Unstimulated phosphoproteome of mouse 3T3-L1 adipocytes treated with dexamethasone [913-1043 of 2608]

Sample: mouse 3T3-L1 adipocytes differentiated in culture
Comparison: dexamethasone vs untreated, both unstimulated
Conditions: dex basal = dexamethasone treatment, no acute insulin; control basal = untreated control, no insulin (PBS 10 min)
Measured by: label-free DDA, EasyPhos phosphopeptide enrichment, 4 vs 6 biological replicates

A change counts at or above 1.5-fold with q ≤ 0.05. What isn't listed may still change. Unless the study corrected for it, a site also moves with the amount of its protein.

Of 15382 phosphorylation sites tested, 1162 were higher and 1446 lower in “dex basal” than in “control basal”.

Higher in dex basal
Snai1 T89 Zinc finger protein SNAI1 [Q02085]: 2.5-fold
Nrip1 S804 Nuclear receptor-interacting protein 1 [Q8CBD1]: 2.5-fold
Nucks1 S58 Nuclear ubiquitous casein and cyclin-dependent kinase substrate 1 [Q80XU3]: 2.5-fold
Serbp1 S329 SERPINE1 mRNA-binding protein 1 [Q9CY58]: 2.5-fold
Bmp2k S908 BMP-2-inducible protein kinase [Q91Z96]: 2.5-fold
Cobll1 S1028 Cordon-bleu protein-like 1 [Q3UMF0]: 2.5-fold
Trafd1 S450 TRAF-type zinc finger domain-containing protein 1 [Q3UDK1]: 2.5-fold
Irs2 S573 Insulin receptor substrate 2 [P81122]: 2.5-fold
Dbt S220 Lipoamide acyltransferase component of branched-chain alpha-keto acid dehydrogenase complex, mitochondrial [P53395]: 2.5-fold
Rbm5 Y620 RNA-binding protein 5 [Q91YE7]: 2.5-fold
Ubap2l S513 Ubiquitin-associated protein 2-like [Q80X50]: 2.5-fold
Hspe1 S94 10 kDa heat shock protein, mitochondrial [Q64433]: 2.5-fold
Cavin2 S51 Caveolae-associated protein 2 [Q63918]: 2.5-fold
Wnk4 S1196 Serine/threonine-protein kinase WNK4 [Q80UE6]: 2.5-fold
Prpf31 T455 U4/U6 small nuclear ribonucleoprotein Prp31 [Q8CCF0]: 2.5-fold
Tns1 T854 Tensin-1 [E9Q0S6]: 2.5-fold
Lpin1 S285 Phosphatidate phosphatase LPIN1 [Q91ZP3]: 2.5-fold
Cnpy2 S115 Protein canopy homolog 2 [Q9QXT0]: 2.5-fold
Cpeb2 S24 Cytoplasmic polyadenylation element-binding protein 2 [Q812E0]: 2.5-fold
Cobll1 T390 Cordon-bleu protein-like 1 [Q3UMF0]: 2.5-fold
Ahctf1 S1931 Protein ELYS [Q8CJF7]: 2.5-fold
Pml T541 Protein PML [Q60953]: 2.5-fold
Numa1 S1974 Nuclear mitotic apparatus protein 1 [E9Q7G0]: 2.5-fold
Gfm1 S92 Elongation factor G, mitochondrial [Q8K0D5]: 2.5-fold
Son S1727 Protein SON [Q9QX47]: 2.5-fold
Prune2 S2093 Protein prune homolog 2 [Q52KR3]: 2.4-fold
Wdr55 S380 WD repeat-containing protein 55 [Q9CX97]: 2.4-fold
Rprd2 S1117 Regulation of nuclear pre-mRNA domain-containing protein 2 [Q6NXI6]: 2.4-fold
Ddx3x S90 ATP-dependent RNA helicase DDX3X [Q62167]: 2.4-fold
Prkab1 S108 5'-AMP-activated protein kinase subunit beta-1 [Q9R078]: 2.4-fold
Srrm2 S531 and/or S533 Serine/arginine repetitive matrix protein 2 [Q8BTI8]: 2.4-fold
Ulk1 S555 Serine/threonine-protein kinase ULK1 [O70405]: 2.4-fold
Epn2 S173 Epsin-2 [Q8CHU3]: 2.4-fold
Snrk S569 SNF-related serine/threonine-protein kinase [Q8VDU5]: 2.4-fold
Dnaja2 S394 DnaJ homolog subfamily A member 2 [Q9QYJ0]: 2.4-fold
Dek S55 Protein DEK [Q7TNV0]: 2.4-fold
Cep350 S691 Centrosome-associated protein 350 [E9Q309]: 2.4-fold
Vim S438 Vimentin [P20152]: 2.4-fold
Fam13a S322 Protein FAM13A [Q8BGI4]: 2.4-fold
Epn2 T441 Epsin-2 [Q8CHU3]: 2.4-fold
Wnk4 S783 Serine/threonine-protein kinase WNK4 [Q80UE6]: 2.4-fold
Calr S69 Calreticulin [P14211]: 2.4-fold
Srp14 S44 Signal recognition particle 14 kDa protein [P16254]: 2.4-fold
Vmn1r210 S153 Vomeronasal type-1 receptor [Q8R274]: 2.4-fold
Nherf1 S264 Na(+)/H(+) exchange regulatory cofactor NHE-RF1 [P70441]: 2.4-fold
Rapgef1 S326 CRK SH3-binding GNRP [Q3UHC1]: 2.4-fold
Gab2 S211 GRB2-associated-binding protein 2 [Q9Z1S8]: 2.4-fold
Nrip1 S799 Nuclear receptor-interacting protein 1 [Q8CBD1]: 2.4-fold
Larp4b S500 La-related protein 4B [Q6A0A2]: 2.4-fold
Ppig S354 and/or T356 Peptidyl-prolyl cis-trans isomerase G [A2AR02]: 2.4-fold
Nampt S398 Nicotinamide phosphoribosyltransferase [Q99KQ4]: 2.4-fold
Sorbs1 S55 Sorbin and SH3 domain-containing protein 1 [Q62417]: 2.4-fold
Prrc2a S454 Protein PRRC2A [Q7TSC1]: 2.4-fold
Pml T527 Protein PML [Q60953]: 2.4-fold
Bag4 S175 BAG family molecular chaperone regulator 4 [Q8CI61]: 2.4-fold
Ube2j1 S266 Ubiquitin-conjugating enzyme E2 J1 [Q9JJZ4]: 2.4-fold
Lmod1 S550 Leiomodin-1 [Q8BVA4]: 2.4-fold
Stard13 S572 StAR-related lipid transfer protein 13 [Q923Q2]: 2.4-fold
Bicral S673 BRD4-interacting chromatin-remodeling complex-associated protein-like [Q8CHH5]: 2.4-fold
Rps6 S236 Small ribosomal subunit protein eS6 [P62754]: 2.4-fold
Prpf31 S451 U4/U6 small nuclear ribonucleoprotein Prp31 [Q8CCF0]: 2.4-fold
Arhgef17 T329 Rho guanine nucleotide exchange factor 17 [Q80U35]: 2.4-fold
Srp14 S45 Signal recognition particle 14 kDa protein [P16254]: 2.4-fold
Cep135 T637 Centrosomal protein of 135 kDa [Q6P5D4]: 2.4-fold
Kif5b S945 Kinesin-1 heavy chain [Q61768]: 2.4-fold

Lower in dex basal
Synpo S134 Synaptopodin [Q8CC35]: 2.8-fold
Slc16a1 S461 Monocarboxylate transporter 1 [P53986]: 2.8-fold
Pitpnm2 S688 Membrane-associated phosphatidylinositol transfer protein 2 [Q6ZPQ6]: 2.8-fold
Gprc5b S369 G-protein coupled receptor family C group 5 member B [Q923Z0]: 2.8-fold
Esyt1 S28 Extended synaptotagmin-1 [Q3U7R1]: 2.8-fold
Ccdc88a S233 and/or S237 Girdin [Q5SNZ0]: 2.8-fold
Sh3pxd2b S551 SH3 and PX domain-containing protein 2B [A2AAY5]: 2.8-fold
Epb41l1 S546 Band 4.1-like protein 1 [Q9Z2H5]: 2.8-fold
Fhl3 T229 Four and a half LIM domains protein 3 [Q9R059]: 2.8-fold
Ccnl2 S366 Cyclin-L2 [Q9JJA7]: 2.8-fold
Lipe S512 Hormone-sensitive lipase [P54310]: 2.8-fold
Macf1 S57 Microtubule-actin cross-linking factor 1, isoforms 1/2/3/4 [Q9QXZ0]: 2.8-fold
Tmem94 S444 and/or S445 Transmembrane protein 94 [Q7TSH8]: 2.8-fold
Ptpn21 S777 Tyrosine-protein phosphatase non-receptor type 21 [Q62136]: 2.8-fold
Stmn1 S16 Stathmin [P54227]: 2.8-fold
Limch1 S217 LIM and calponin homology domains-containing protein 1 [Q3UH68]: 2.8-fold
Add3 S673 Gamma-adducin [Q9QYB5]: 2.8-fold
Bltp3b S414 Bridge-like lipid transfer protein family member 3B [A2RSJ4]: 2.8-fold
Rab11fip5 S480 Rab11 family-interacting protein 5 [Q8R361]: 2.8-fold
Trarg1 T15 Trafficking regulator of GLUT4 1 [Q8C838]: 2.8-fold
Marcks S171 Myristoylated alanine-rich C-kinase substrate [P26645]: 2.8-fold
Dnajc5 S12 DnaJ homolog subfamily C member 5 [P60904]: 2.8-fold
Ahnak S5617 AHNAK nucleoprotein [E9Q616]: 2.8-fold
Nfkb1 S452 Nuclear factor NF-kappa-B p105 subunit [P25799]: 2.7-fold
Bltp3b S418 Bridge-like lipid transfer protein family member 3B [A2RSJ4]: 2.7-fold
Cds2 S20 Phosphatidate cytidylyltransferase 2 [Q99L43]: 2.7-fold
Myo9b S1264 Unconventional myosin-IXb [Q9QY06]: 2.7-fold
Tut7 S172 Terminal uridylyltransferase 7 [Q5BLK4]: 2.7-fold
Dock7 S905 Dedicator of cytokinesis protein 7 [Q8R1A4]: 2.7-fold
Huwe1 S2362 E3 ubiquitin-protein ligase HUWE1 [Q7TMY8]: 2.7-fold
Hps4 S482 BLOC-3 complex member HPS4 [Q99KG7]: 2.7-fold
Grk5 S589 G protein-coupled receptor kinase 5 [Q8VEB1]: 2.7-fold
Grk5 S586 G protein-coupled receptor kinase 5 [Q8VEB1]: 2.7-fold
Dtx3l S4 E3 ubiquitin-protein ligase DTX3L [Q3UIR3]: 2.7-fold
Arhgef10 S7 Rho guanine nucleotide exchange factor 10 [Q8C033]: 2.7-fold
Ablim1 S738 Actin-binding LIM protein 1 [Q8K4G5]: 2.7-fold
Triobp S1604 TRIO and F-actin-binding protein [Q99KW3]: 2.7-fold
Dop1b S1167 Protein DOP1B [Q3UHQ6]: 2.7-fold
Nf1 S2517 Neurofibromin [Q04690]: 2.7-fold
Map3k4 S1126 Mitogen-activated protein kinase kinase kinase 4 [O08648]: 2.7-fold
Pak4 S104 Serine/threonine-protein kinase PAK 4 [Q8BTW9]: 2.7-fold
Tex2 S803 Testis-expressed protein 2 [Q6ZPJ0]: 2.7-fold
Mid1ip1 T66 Mid1-interacting protein 1 [Q9CQ20]: 2.7-fold
Epb41l2 S698 Band 4.1-like protein 2 [O70318]: 2.7-fold
Txnrd3 S50 Thioredoxin reductase 3 [Q99MD6]: 2.7-fold
Tbc1d2 S914 TBC1 domain family member 2A [B1AVH7]: 2.7-fold
Tppp T15 and/or S19 Tubulin polymerization-promoting protein [Q7TQD2]: 2.7-fold
Tnrc6b S1313 Trinucleotide repeat-containing gene 6B protein [Q8BKI2]: 2.7-fold
Arhgap23 S421 Rho GTPase-activating protein 23 [Q69ZH9]: 2.7-fold
Znf467 S348 Zinc finger protein 467 [Q8JZL0]: 2.7-fold
Frmd6 S544 FERM domain-containing protein 6 [Q8C0V9]: 2.7-fold
Hivep2 S169 Transcription factor HIVEP2 [Q3UHF7]: 2.7-fold
Fmnl2 S183 Formin-like protein 2 [A2APV2]: 2.7-fold
Arhgap31 S850 Rho GTPase-activating protein 31 [A6X8Z5]: 2.7-fold
Arfgef2 S1518 Brefeldin A-inhibited guanine nucleotide-exchange protein 2 [A2A5R2]: 2.7-fold
Ccdc102a S28 Coiled-coil domain-containing protein 102A [Q3TMW1]: 2.7-fold
Myef2 S16 Myelin expression factor 2 [Q8C854]: 2.7-fold
Vps13c S3748 Intermembrane lipid transfer protein VPS13C [Q8BX70]: 2.7-fold
Hsd17b4 S308 Peroxisomal multifunctional enzyme type 2 [P51660]: 2.7-fold
Myo9a S1243 Unconventional myosin-IXa [Q8C170]: 2.7-fold
Sh3bp4 S278 SH3 domain-binding protein 4 [Q921I6]: 2.7-fold
Gys1 Y636 Glycogen [starch] synthase, muscle [Q9Z1E4]: 2.7-fold
Kif21a T1244 Kinesin-like protein KIF21A [Q9QXL2]: 2.7-fold
Deptor S265 DEP domain-containing mTOR-interacting protein [Q570Y9]: 2.6-fold
Map4k4 S619 Mitogen-activated protein kinase kinase kinase kinase 4 [P97820]: 2.6-fold
Sec16b S185 Protein transport protein Sec16B [Q91XT4]: 2.6-fold